**CELE_Y4C6B.7 (Activin_recp domain-containing protein), Caenorhabditis elegans**

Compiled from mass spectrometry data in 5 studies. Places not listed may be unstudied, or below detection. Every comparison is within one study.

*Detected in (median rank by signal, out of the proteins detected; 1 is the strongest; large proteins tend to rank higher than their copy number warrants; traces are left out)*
* whole body: no. 2600 of 5000 (2 studies, 2400 to 2800)
* young adult: no. 2900 of 5400 (1 study)

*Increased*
* adult day 10 vs adult day 5, in single whole adult Caenorhabditis elegans worms: 1.7× (n=10)
* UV-B (60 mJ/cm2, 6 h) vs mock treatment, in whole L1 larvae of Caenorhabditis elegans lin-52(n771) mutants: 1.7× (n=5)
* day 15 vs day 1 of adulthood, wild type, in whole adult C. elegans worms: 2× (n=4)

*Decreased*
* mobility class C vs mobility class A, in single whole aged Caenorhabditis elegans worms: 2.5× (n=10)
* mobility class C vs mobility class B, in single whole aged Caenorhabditis elegans worms: 3.5× (n=10)